Prp5 – RNA helicase, Drosophila melanogaster [Q9VXW2]

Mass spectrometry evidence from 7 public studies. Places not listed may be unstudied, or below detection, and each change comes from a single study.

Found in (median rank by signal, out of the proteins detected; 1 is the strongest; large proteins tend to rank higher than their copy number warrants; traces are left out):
* larva: rank 1500 of 5000 (1 study)
* S2R+ cells: rank 1600 of 4200 (1 study)
* prepupa: rank 2300 of 6900 (1 study)

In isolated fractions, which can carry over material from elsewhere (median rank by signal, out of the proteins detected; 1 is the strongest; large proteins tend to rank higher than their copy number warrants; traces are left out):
* embryo, nucleus: rank 660 of 3600 (1 study)

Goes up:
* POLγ exonuclease-deficient mtDNA mutator vs tamas wild-type control — fat body of third instar Drosophila melanogaster larvae — 2.9-fold (n=4)

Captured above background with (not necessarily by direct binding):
* cytosolic V5-TurboID vs lacZ without TurboID — NeutrAvidin pull-downs of biotinylated proteins from fat body of non-ablated Drosophila melanogaster larvae, sampled at the 0 h time point — quantified only in cytosolic V5-TurboID (n=3)
* UV crosslinked vs non-crosslinked — oligo-dT polyA+ RNA pull-downs from Drosophila S2 cells — 23-fold (n=3)
* formaldehyde crosslinked vs non-crosslinked — oligo-dT polyA+ RNA pull-downs from Drosophila S2 cells — 17-fold (n=3)
* anti-dCoREST pull-down vs IgG control — anti-dCoREST pull-downs from nuclear extracts of Drosophila melanogaster S2 cells — quantified only in anti-dCoREST (n=4)